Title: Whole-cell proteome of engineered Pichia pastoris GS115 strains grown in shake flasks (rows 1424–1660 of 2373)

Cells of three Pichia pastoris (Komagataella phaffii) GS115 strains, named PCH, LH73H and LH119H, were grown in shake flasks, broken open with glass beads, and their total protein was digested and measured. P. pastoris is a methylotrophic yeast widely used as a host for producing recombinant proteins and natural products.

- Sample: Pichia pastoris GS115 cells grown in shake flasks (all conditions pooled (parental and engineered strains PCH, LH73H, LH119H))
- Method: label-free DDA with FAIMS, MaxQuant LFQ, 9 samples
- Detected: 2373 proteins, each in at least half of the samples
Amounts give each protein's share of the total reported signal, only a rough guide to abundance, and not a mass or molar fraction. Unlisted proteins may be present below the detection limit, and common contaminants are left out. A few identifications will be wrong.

1424. PAS_chr1-3_0046, Glutaredoxin domain-containing protein [C4QV26]  56 ppm
1425. PAS_chr1-4_0082, Cellulase domain-containing protein [C4QXD8]  56 ppm, found in 8 of 9
1426. PAS_chr4_0956, 54S ribosomal protein L40, mitochondrial [C4R7R1]  56 ppm, found in 8 of 9
1427. PAS_chr2-1_0032, Glutamine amidotransferase type-1 domain-containing protein [C4QZF8]  56 ppm
1428. PAS_chr2-2_0487, 37S ribosomal protein S24, mitochondrial [C4R2A3]  55 ppm
1429. PAS_chr3_1035, Component of the Paf1p complex [C4R6B2]  55 ppm
1430. PAS_chr2-1_0432, GYF domain-containing protein [C4R0N1]  55 ppm
1431. PAS_chr1-4_0119, Essential protein involved in the TOR signaling pathway [C4QXH5]  55 ppm
1432. PAS_chr4_0764, Splicing factor associated with the spliceosome [C4R8V3]  55 ppm
1433. PAS_chr1-3_0022, Transportin, cytosolic karyopherin beta 2 [C4QV04]  55 ppm
1434. PAS_chr2-1_0220, Karyopherin with a role in the assembly or export of 60S ribosomal subunits [C4R006]  55 ppm
1435. PAS_chr3_0124, Squalene epoxidase [C4R3L8]  55 ppm
1436. PAS_chr2-1_0585, Cis-golgi localized monothiol glutaredoxin that binds an iron-sulfur cluster [C4R147]  55 ppm, found in 7 of 9
1437. PAS_chr2-2_0068, Nuclear actin-related protein involved in chromatin remodeling [C4R2Z0]  55 ppm
1438. PAS_chr3_0657, ATP-dependent RNA helicase of the SFI superfamily, required for nonsense mediated mRNA decay and for [C4R568]  55 ppm, found in 7 of 9
1439. PAS_chr1-4_0590, Nuclear polyadenylated RNA-binding protein [C4QYX4]  55 ppm
1440. PAS_chr4_0901, Ribosomal RNA-processing protein [C4R996]  55 ppm
1441. NOP7, Pescadillo homolog [C4R8Q2]  55 ppm
1442. PAS_chr2-2_0274, Serine/threonine-protein phosphatase 2A 56 kDa regulatory subunit [C4R2B5]  55 ppm
1443. PAS_chr2-1_0249, Ketoreductase domain-containing protein [C4R037]  55 ppm, found in 5 of 9
1444. PAS_chr3_0878, Mitochondrial fusion and transport protein UGO1 [C4R5V0]  54 ppm
1445. PAS_c121_0007, E3 ubiquitin-protein ligase listerin [C4QZ46]  54 ppm
1446. PAS_chr1-1_0241, Glutamyl-tRNA synthetase [C4QWI8]  54 ppm
1447. PAS_chr1-3_0208, Mitochondrial peripheral inner membrane protein [C4QVJ9]  54 ppm, found in 8 of 9
1448. PAS_chr3_1081, Mitochondrial pyruvate carrier [C4R6G0]  54 ppm
1449. PAS_chr4_0354, Nucleoporin, essential subunit of the nuclear pore complex (NPC) [C4R7M3]  54 ppm
1450. PAS_chr3_0581, Ribosomal RNA-processing protein 4 [C4R4Z2]  54 ppm
1451. PAS_chr1-1_0303, Ubiquitin chain assembly factor (E4) that cooperates with a ubiquitin-activating enzyme (E1) [C4QWQ7]  54 ppm
1452. PAS_chr3_1052, PWWP domain-containing protein [C4R6C8]  54 ppm
1453. PAS_chr2-2_0051, Uncharacterized protein [C4R308]  54 ppm
1454. PAS_chr3_0661, Uncharacterized protein [C4R572]  54 ppm, found in 8 of 9
1455. PAS_chr4_0350, TOM (Translocase of outer membrane) complex component [C4R7L9]  54 ppm
1456. PAS_chr1-4_0357, cAMP-dependent protein kinase catalytic subunit [C4QY77]  54 ppm
1457. PAS_chr1-3_0124, Mitochondrial ribosomal protein of the large subunit [C4QVB1]  54 ppm, found in 7 of 9
1458. PAS_chr1-1_0425, Uncharacterized protein [C4QX30]  54 ppm
1459. PAS_chr1-4_0324, DNA-directed RNA polymerase subunit beta [C4QY42]  54 ppm
1460. PAS_chr2-2_0135, General transcription elongation factor TFIIS [C4R2R6]  54 ppm
1461. PAS_chr1-1_0398, Plasma membrane ATP binding cassette (ABC) transporter [C4QX02]  53 ppm
1462. PAS_chr4_0398, Pyrroline-5-carboxylate reductase [C4R7S3]  53 ppm
1463. PAS_chr4_0034, Subunit of heterotrimeric Replication Protein A (RPA) [C4R6N5]  53 ppm, found in 8 of 9
1464. PAS_chr4_0710, Component of the nuclear pore complex [C4R8P6]  53 ppm
1465. PAS_chr4_0668, Proteasome endopeptidase complex [C4R8K2]  53 ppm
1466. PAS_chr3_1140, Dynein light chain [C4R375]  53 ppm, found in 8 of 9
1467. PAS_chr2-1_0703, Ornithine cyclodeaminase [C4R1H7]  53 ppm
1468. PAS_chr2-2_0458, 4-hydroxy-4-methyl-2-oxoglutarate aldolase [C4R2X8]  53 ppm, found in 6 of 9
1469. PAS_chr1-3_0204, tRNA-synt_2c domain-containing protein [C4QVJ5]  53 ppm
1470. PAS_chr2-2_0298, Cyclin-dependent kinases regulatory subunit [C4R285]  53 ppm
1471. DRE2, Fe-S cluster assembly protein DRE2 [C4QY17]  52 ppm
1472. PAS_chr2-1_0662, Large subunit of the nuclear mRNA cap-binding protein complex [C4R1D3]  52 ppm
1473. PAS_chr3_1250, Elongation of fatty acids protein [C4R6F3]  52 ppm, found in 7 of 9
1474. PAS_chr1-1_0076, Protein component of the small (40S) ribosomal subunit [C4QW12]  52 ppm
1475. PAS_chr4_0564, Phosphatidylinositol transfer protein (PITP) [C4R8A0]  52 ppm
1476. PAS_chr4_0953, Cytochrome b5 heme-binding domain-containing protein [C4R7P9]  52 ppm, found in 5 of 9
1477. PAS_chr1-1_0232, Subunit of the nuclear pore complex (NPC) that is localized to both sides of the pore [C4QWH8]  52 ppm
1478. PAS_chr1-4_0034, Nudix hydrolase domain-containing protein [C4QX92]  52 ppm
1479. PAS_chr2-1_0143, Iron-sulfur cluster assembly protein [C4QZS6]  52 ppm, found in 8 of 9
1480. PAS_chr2-1_0207, Mitochondrial GTPase related to dynamin, present in a complex containing Ugo1p and Fzo1p [C4QZZ1]  52 ppm
1481. PAS_chr3_0179, Glucosidase 2 subunit beta [C4R3S3]  52 ppm
1482. PAS_chr4_0644, Mitochondrial ribosomal protein of the large subunit [C4R8H8]  51 ppm
1483. PAS_chr2-1_0027, MINDY_DUB domain-containing protein [C4QZF3]  51 ppm
1484. PAS_chr3_0426, Mitochondrial homologous recombination protein 1 [C4R4J0]  51 ppm
1485. PAS_chr3_0974, ADP-ribosylation factor GTPase activating protein (ARF GAP), involved in ER-Golgi transport [C4R652]  51 ppm
1486. PAS_chr2-2_0237, Uncharacterized protein [C4R2F5]  51 ppm, found in 7 of 9
1487. PAS_chr3_0391, Catalytic epsilon subunit of the translation initiation factor eIF2B [C4R4F2]  51 ppm
1488. PAS_chr2-1_0537, AP-1 complex subunit gamma [C4R0Z6]  51 ppm
1489. PAS_c131_0008, Ribosomal protein bL31m N-terminal domain-containing protein [C4R386]  51 ppm, found in 7 of 9
1490. PAS_chr4_0342, Acid trehalase required for utilization of extracellular trehalose [C4R7L0]  51 ppm, found in 6 of 9
1491. PAS_chr4_0316, Myosin-like protein associated with the nuclear envelope [C4R7I3]  51 ppm
1492. PAS_chr2-1_0557, Serine/threonine-protein kinase TOR [C4R117]  51 ppm
1493. PAS_chr4_0992, Uncharacterized protein [C4R8W9]  51 ppm
1494. PAS_chr3_0641, Subunit of holo-CPF, a multiprotein complex and functional homolog of mammalian CPSF [C4R554]  50 ppm
1495. PAS_chr4_0073, Conserved oligomeric Golgi complex subunit 6 [C4R6S3]  50 ppm
1496. PAS_chr1-1_0405, Prefoldin subunit 4 [C4QX09]  50 ppm
1497. PAS_chr4_0257, Ribosome quality control complex subunit 1 [C4R7B3]  50 ppm
1498. PAS_chr4_0243, Fe2OG dioxygenase domain-containing protein [C4R797]  50 ppm
1499. PAS_chr3_0520, Putative mitochondrial ribosomal protein of the small subunit [C4R4T3]  50 ppm, found in 8 of 9
1500. PAS_chr1-4_0351, Prefoldin subunit 3 [C4QY70]  50 ppm
1501. PAS_chr2-1_0243, UBX (Ubiquitin regulatory X) domain-containing protein that interacts with Cdc48p [C4R030]  50 ppm
1502. PAS_chr3_0842, Multifunctional protein with both hydroxymethylpyrimidine kinase and thiaminase activities [C4R5Q7]  50 ppm
1503. PAS_chr1-1_0032, Mitochondrial import inner membrane translocase subunit TIM54 [C4QVW6]  50 ppm
1504. PAS_chr1-1_0058, GTPase that associates with nuclear 60S pre-ribosomes, required for export of 60S ribosomal subunits [C4QVZ3]  50 ppm
1505. PAS_chr4_0623, Tubulin alpha chain [C4R8F8]  50 ppm
1506. PAS_chr3_0802, Uncharacterized protein [C4R5L9]  50 ppm
1507. PAS_chr3_1115, Mannose-6-phosphate isomerase [C4R6J6]  50 ppm
1508. PAS_chr3_0896, Dipeptidyl aminopeptidase, synthesized as a glycosylated [C4R5W7]  50 ppm
1509. PAS_c131_0001, Peptidylprolyl isomerase [C4R379]  50 ppm
1510. PAS_chr1-4_0595, Karyopherin, responsible for nuclear import of Spt15p, histones H2A and H2B, and Nap1p [C4QYY0]  50 ppm
1511. PAS_chr4_0490, Component of the CCR4-NOT transcriptional complex [C4R821]  49 ppm
1512. PAS_chr4_0831, U3 small nucleolar RNA-associated protein 22 [C4R925]  49 ppm
1513. PAS_chr2-1_0272, RIBOSOMAL_L9 domain-containing protein [C4R062]  49 ppm
1514. PAS_chr3_0639, Sorting nexin [C4R552]  49 ppm
1515. PAS_chr1-1_0146, Haloacid dehalogenase-like hydrolase [C4QW87]  49 ppm
1516. PAS_chr4_0463, Protein PBN1 [C4R7Z1]  49 ppm
1517. PAS_chr1-3_0174, One of several homologs of bacterial chaperone DnaJ, located in the ER lumen [C4QVG4]  49 ppm
1518. PAS_chr2-2_0050, Component of the RSC chromatin remodeling complex [C4R310]  49 ppm
1519. PAS_chr2-1_0517, Ribosomal lysine N-methyltransferase 4 [C4R0X6]  49 ppm, found in 7 of 9
1520. PAS_chr2-2_0104, RNA polymerase II subunit B32 [C4R2U9]  49 ppm
1521. PAS_chr1-4_0344, NUC153 domain-containing protein [C4QY64]  49 ppm, found in 8 of 9
1522. PAS_FragB_0038, GTPase-activating protein [C4QZ94]  48 ppm
1523. PAS_chr3_0358, Uncharacterized protein [C4R4B4]  48 ppm
1524. PAS_chr4_0105, Nucleolar GTP-binding protein 1 [C4R6V6]  48 ppm
1525. PAS_chr2-1_0695, CDP-diacylglycerol--inositol 3-phosphatidyltransferase [C4R1G9]  48 ppm
1526. PAS_chr3_1204, Nuclear pore protein [C4R540]  48 ppm
1527. PAS_chr3_0273, Non-essential hydrolase involved in mRNA decapping [C4R426]  48 ppm
1528. PAS_chr3_0475, Transmembrane protein subunit of the glycosylphosphatidylinositol transamidase complex [C4R4N8]  48 ppm
1529. PAS_FragB_0031, FHA domain-containing protein [C4QZ87]  48 ppm, found in 7 of 9
1530. PAS_chr1-1_0412, Protein BIG1 [C4QX16]  48 ppm, found in 7 of 9
1531. PAS_chr1-1_0004, U3 small nucleolar RNA-associated protein [C4QVT4]  48 ppm
1532. PAS_chr3_0534, Subunit of the signal recognition particle (SRP), involved in protein targeting to the ER [C4R4U7]  48 ppm
1533. SUS1, Transcription and mRNA export factor SUS1 [C4R1P1]  48 ppm
1534. PAS_chr3_1123, Protein with similarity to mammalian developmentally regulated GTP-binding protein [C4R6K5]  48 ppm
1535. PAS_chr3_0935, Putative ATP-dependent permease of the ABC transporter family of proteins [C4R610]  48 ppm
1536. MDE1, Methylthioribulose-1-phosphate dehydratase [C4R7D9]  48 ppm
1537. PAS_chr3_0776, Proteosome activator subunit [C4R5J2]  48 ppm
1538. PAS_chr2-2_0325, Nucleoporin involved in nucleocytoplasmic transport [C4R257]  48 ppm
1539. PAS_chr3_1207, Uncharacterized protein [C4R579]  48 ppm, found in 6 of 9
1540. PAS_chr2-1_0479, Pleckstrin homology domain containing protein proposed to function as a glycerol channel activator [C4R0T5]  48 ppm
1541. PAS_chr2-1_0212, Dolichyl-phosphate-mannose--protein mannosyltransferase [C4QZZ6]  48 ppm, found in 8 of 9
1542. PAS_chr1-4_0693, LisH domain-containing protein [C4QXR6]  48 ppm
1543. PAS_chr4_0301, Protein BCP1 [C4R7G4]  48 ppm
1544. PAS_chr2-1_0205, Subunit of the Hat1p-Hat2p histone acetyltransferase complex [C4QZY9]  48 ppm, found in 6 of 9
1545. PAS_chr4_0874, Signal peptidase subunit 3 [C4R969]  47 ppm, found in 7 of 9
1546. PAS_chr4_0055, Protoporphyrinogen oxidase [C4R6Q7]  47 ppm
1547. PAS_chr3_0377, Widely conserved NADPH oxidoreductase containing flavin mononucleotide (FMN) [C4R4D6]  47 ppm
1548. PAS_chr4_0813, Mitochondrial ribosomal protein of the small subunit [C4R909]  47 ppm, found in 8 of 9
1549. PAS_chr1-1_0453, Poly(A+) RNA-binding protein, involved in the export of mRNAs from the nucleus to the cytoplasm [C4QX56]  47 ppm
1550. PAS_chr2-1_0101, Exopolyphosphatase, hydrolyzes inorganic polyphosphate (Poly P) into Pi residues [C4QZM9]  47 ppm
1551. PAS_chr2-2_0205, Essential component of the Sorting and Assembly Machinery of the mitochondrial outer membrane [C4R2I9]  47 ppm
1552. PAS_chr4_0231, Putative nucleolar DEAD box RNA helicase [C4R787]  47 ppm, found in 7 of 9
1553. PAS_chr3_1136, Chromatin elongation factor SPT5 [C4R370]  47 ppm
1554. PAS_chr4_0219, GTPase required for transport during endocytosis and for correct sorting of vacuolar hydrolases [C4R771]  47 ppm
1555. PAS_chr4_0437, Prephenate dehydratase [C4R7W3]  47 ppm
1556. PAS_chr4_0877, Mitochondrial dicarboxylate carrier, integral membrane protein [C4R972]  47 ppm
1557. PAS_chr2-1_0677, Karyopherin, a carrier protein involved in nuclear import of proteins [C4R1F0]  47 ppm
1558. PAS_chr4_0299, 26S proteasome complex subunit SEM1 [C4R7G2]  47 ppm
1559. PAS_chr1-4_0285, Nucleolar protein required for the normal accumulation of 25S and 5.8S rRNA [C4QXZ9]  47 ppm
1560. PAS_chr2-1_0384, Mitochondrial ribosomal protein of the small subunit [C4R0I2]  47 ppm
1561. PAS_chr4_0920, Actin cytoskeleton-regulatory complex protein END3 [C4R6X1]  47 ppm
1562. PAS_chr3_0483, Conserved phosphoesterase domain-containing protein [C4R4P6]  47 ppm
1563. PAS_chr2-1_0139, Mitochondrial ribosomal protein of the small subunit [C4QZS2]  47 ppm
1564. PAS_chr2-1_0150, Sulfhydryl oxidase [C4QZT3]  46 ppm
1565. PAS_chr3_0665, Spliceosomal protein DIB1 [C4R576]  46 ppm, found in 7 of 9
1566. PAS_chr1-1_0489, PI31 proteasome regulator C-terminal domain-containing protein [C4QWM5]  46 ppm, found in 8 of 9
1567. PAS_chr2-2_0450, Uncharacterized protein [C4R334]  46 ppm, found in 6 of 9
1568. ATP25, ATPase synthesis protein 25, mitochondrial [C4QZ25]  46 ppm
1569. PAS_chr4_0677, 4-aminobutyrate aminotransferase [C4R8L1]  46 ppm
1570. ERB1, Ribosome biogenesis protein ERB1 [C4QXX4]  46 ppm
1571. PAS_chr2-1_0681, Xanthine-guanine phosphoribosyl transferase [C4R1F4]  46 ppm
1572. PAS_chr1-1_0426, Large ribosomal subunit protein mL50 [C4QX31]  46 ppm
1573. PAS_chr4_0249, Proposed transcription factor [C4R7A5]  46 ppm, found in 7 of 9
1574. PAS_chr3_0577, Usp domain-containing protein [C4R4Y9]  46 ppm
1575. PAS_chr3_0810, Major apurinic/apyrimidinic endonuclease, 3-repair diesterase involved in repair of DNA damage [C4R5M7]  46 ppm
1576. PAS_chr2-2_0221, Nuclear encoded protein required for translation of COX1 mRNA [C4R2H1]  46 ppm
1577. PAS_chr1-3_0134, Type I membrane protein with a J domain is required to preserve the folding capacity of the ER [C4QVC1]  46 ppm
1578. PAS_chr3_0370, Alpha-1,2-mannosyltransferase, responsible for addition of the first alpha-1,2-linked mannose [C4R4C8]  46 ppm
1579. PAS_chr1-1_0128, TIP120 domain-containing protein [C4QW67]  46 ppm
1580. PAS_chr2-2_0415, Beta3-like subunit of the yeast AP-3 complex [C4R1W9]  46 ppm
1581. PAS_chr2-2_0391, Ammonium transporter [C4R1Z3]  46 ppm
1582. PAS_chr4_0741, Protein geranylgeranyltransferase type II [C4R8S8]  46 ppm
1583. PAS_chr2-1_0435, Mitochondrial intermediate peptidase [C4R0N9]  46 ppm, found in 8 of 9
1584. PAS_chr2-1_0318, MOSC domain-containing protein [C4R0A9]  46 ppm, found in 8 of 9
1585. PAS_chr4_0032, eIF-2B GDP-GTP exchange factor subunit alpha [C4R6N3]  45 ppm, found in 8 of 9
1586. PAS_chr1-1_0369, Protein with a positive role in the multivesicular body sorting pathway [C4QWX3]  45 ppm, found in 7 of 9
1587. PAS_chr3_0414, Serine/threonine-protein phosphatase [C4R4H7]  45 ppm
1588. PAS_chr3_1232, Uncharacterized protein [C4R5T7]  45 ppm, found in 7 of 9
1589. PAS_chr4_0352, Long chain fatty acyl-CoA synthetase [C4R7M1]  45 ppm
1590. PAS_chr3_0578, Peroxisomal nudix pyrophosphatase with specificity for coenzyme A and CoA derivatives, may function [C4R4Z0]  45 ppm
1591. PAS_chr1-3_0066, V-type proton ATPase subunit a [C4QV48]  45 ppm
1592. PAS_chr3_0329, ATP-dependent DNA helicase II subunit 1 [C4R481]  45 ppm, found in 7 of 9
1593. PAS_chr2-2_0283, Succinate dehydrogenase [ubiquinone] cytochrome b small subunit [C4R2A6]  45 ppm, found in 8 of 9
1594. PAS_chr1-3_0251, Mannosyltransferase of the cis-Golgi apparatus [C4QVP2]  45 ppm
1595. PAS_chr3_0608, Serine/threonine-protein phosphatase [C4R519]  45 ppm
1596. PAS_chr4_0790, Alpha-mannosidase [C4R8Y4]  45 ppm
1597. PAS_chr3_1034, DUF1014-domain-containing protein [C4R6B1]  45 ppm, found in 8 of 9
1598. PAS_chr1-1_0363, Ubiquitin-protein ligase (E3) that interacts with Rpt4p and Rpt6p [C4QWW6]  45 ppm
1599. PAS_chr4_0037, Protein kinase involved in the response to oxidative and osmotic stress [C4R6N7]  44 ppm
1600. PAS_chr2-1_0781, Nucleolar protein, component of the small subunit (SSU) processome [C4R1R4]  44 ppm
1601. PAS_chr3_0256, mRNA 3 end processing factor [C4R407]  44 ppm
1602. PAS_chr2-2_0061, Essential abundant protein involved in regulation of transcription [C4R2Z8]  44 ppm
1603. PAS_chr3_0068, Component of the RSC chromatin remodeling complex [C4R3G2]  44 ppm
1604. PAS_chr3_0047, Actin-related protein 8 [C4R3E0]  44 ppm
1605. PAS_chr2-1_0674, Constituent of Paf1 complex with RNA polymerase II, Paf1p, Hpr1p, Ctr9, Leo1, Rtf1 and Ccr4p [C4R1E6]  44 ppm
1606. PAS_chr2-2_0417, Mitochondrial ribosomal protein of the large subunit [C4R1W7]  44 ppm, found in 7 of 9
1607. PAS_chr2-1_0372, Actin-and formin-interacting protein, involved in actin cable nucleation and polarized cell growth [C4R0G9]  44 ppm, found in 8 of 9
1608. PAS_chr2-1_0789, Subunit of the membrane-associated retromer complex essential for endosome-to-Golgi retrograde prote [C4R1S3]  44 ppm
1609. PAS_chr2-2_0270, Essential structural subunit of the nuclear pore complex (NPC) [C4R2C0]  44 ppm
1610. PAS_chr2-1_0021, Smr domain-containing protein [C4QZE6]  44 ppm
1611. PAS_chr1-1_0157, Protein DCG1 [C4QW98]  44 ppm
1612. PAS_chr1-1_0237, Nucleotide exchange factor SIL1 [C4QWI3]  44 ppm
1613. PAS_chr4_0988, Uncharacterized protein [C4R8U2]  43 ppm
1614. PAS_chr3_0495, Low-affinity phosphate transporter of the vacuolar membrane [C4R4Q7]  43 ppm
1615. PAS_chr3_0646, Phospholipase [C4R558]  43 ppm, found in 8 of 9
1616. PAS_chr2-2_0492, Aminomethyltransferase [C4R277]  43 ppm
1617. PAS_chr2-2_0465, Uncharacterized protein [C4R2P2]  43 ppm, found in 7 of 9
1618. PAS_chr1-1_0220, Transporter of the ATP-binding cassette (ABC) family involved in bile acid transport [C4QWG7]  43 ppm
1619. PAS_chr3_0281, Polyphosphate phosphatase [C4R434]  43 ppm, found in 8 of 9
1620. PAS_chr2-1_0690, Uncharacterized protein [C4R1G3]  43 ppm, found in 7 of 9
1621. COQ6, Ubiquinone biosynthesis monooxygenase COQ6, mitochondrial [C4R280]  43 ppm
1622. PAS_chr1-1_0350, Succinate dehydrogenase assembly factor 3, mitochondrial [C4QWV3]  43 ppm, found in 6 of 9
1623. PAS_chr4_0866, Mitochondrial membrane localized inositol phosphosphingolipid phospholipase C [C4R961]  43 ppm
1624. PAS_chr1-3_0109, Putative oxidoreductase [C4QV96]  43 ppm
1625. PAS_chr3_0310, UBX (Ubiquitin regulatory X) domain-containing protein [C4R464]  43 ppm
1626. PAS_chr2-2_0211, Protein involved in G2/M phase progression and response to DNA damage, interacts with Rad53p [C4R2I2]  43 ppm
1627. PAS_chr4_0345, Protein containing an Lsm domain, may bind RNA and have a role in RNA processing [C4R7L3]  43 ppm
1628. PAS_chr4_0530, Mitogen-activated protein kinase [C4R864]  43 ppm
1629. BMT2, Beta-mannosyltransferase 2 [C4R7X8]  43 ppm
1630. PAS_c131_0013, Uncharacterized protein [C4R391]  43 ppm
1631. NOP9, Nucleolar protein 9 [C4R8S9]  42 ppm
1632. PAS_chr3_1113, Altered inheritance of mitochondria protein 21 [C4R6J4]  42 ppm
1633. PAS_chr1-4_0437, Bac_luciferase domain-containing protein [C4QYG4]  42 ppm, found in 6 of 9
1634. PAS_chr1-3_0294, HAD-superfamily hydrolase [C4QV60]  42 ppm
1635. PAS_chr1-1_0044, N-acetylglucosaminylphosphatidylinositol deacetylase [C4QVX9]  42 ppm
1636. PAS_chr2-1_0108, Uncharacterized protein [C4QZN7]  42 ppm
1637. PAS_chr3_0833, Amphiphysin-like lipid raft protein [C4R5P9]  42 ppm, found in 7 of 9
1638. PAS_chr4_0576, NADPH-dependent medium chain alcohol dehydrogenase with broad substrate specificity [C4R8B0]  42 ppm
1639. PAS_chr1-4_0619, Metal resistance protein YCF1 [C4QZ04]  42 ppm
1640. PAS_chr1-4_0206, Oleic acid-inducible, peroxisomal matrix localized lipase [C4QXR7]  42 ppm, found in 8 of 9
1641. PAS_chr1-4_0534, Leucyl-tRNA synthetase [C4QYR3]  42 ppm, found in 8 of 9
1642. PAS_chr3_1220, Uncharacterized protein [C4R5J7]  42 ppm, found in 8 of 9
1643. PAS_chr2-2_0015, One of several homologs of bacterial chaperone DnaJ, located in the ER lumen [C4R348]  42 ppm
1644. TIF35, Eukaryotic translation initiation factor 3 subunit G [C4R7W0]  42 ppm
1645. PAS_chr1-4_0080, Fatty acid transporter and very long-chain fatty acyl-CoA synthetase [C4QXD6]  42 ppm
1646. PAS_chr1-4_0571, Transcription-associated protein [C4QYV4]  42 ppm
1647. PAS_chr2-1_0849, TPR_REGION domain-containing protein [C4R0S3]  42 ppm
1648. PAS_chr1-1_0359, N-acetyltransferase domain-containing protein [C4QWW3]  42 ppm, found in 7 of 9
1649. PAS_chr3_0795, Protein involved in the organization of the actin cytoskeleton [C4R5L3]  42 ppm, found in 8 of 9
1650. YTM1, Ribosome biogenesis protein YTM1 [C4QVH8]  42 ppm
1651. PAS_chr1-4_0592, RNA helicase in the DEAH-box family [C4QYX7]  42 ppm
1652. PAS_chr4_0388, Mitochondrial ribosomal protein of the large subunit [C4R7R2]  42 ppm
1653. PAS_chr2-2_0218, Aminoacyl-tRNA hydrolase [C4R2H5]  41 ppm
1654. PAS_chr3_0990, Nexin-1 homolog required for localizing membrane proteins [C4R666]  41 ppm
1655. PAS_chr2-2_0379, Probable RNA m(5)C methyltransferase [C4R202]  41 ppm
1656. PAS_chr2-1_0545, Peroxisomal acyl-CoA thioesterase likely to be involved in fatty acid oxidation [C4R104]  41 ppm, found in 8 of 9
1657. PAS_chr2-1_0100, Shared subunit of DNA polymerase (II) epsilon and of ISW2/yCHRAC chromatin accessibility complex [C4QZM8]  41 ppm, found in 7 of 9
1658. PAS_chr3_0453, Subunit (90 kDa) of TFIID and SAGA complexes [C4R4L4]  41 ppm
1659. PAS_chr4_0828, Myo-inositol transporter with strong similarity to the minor myo-inositol transporter Itr2p [C4R922]  41 ppm, found in 7 of 9
1660. PAS_chr4_0563, Subunit of the exosome, which is an essential complex present in both nucleus and cytoplasm [C4R899]  41 ppm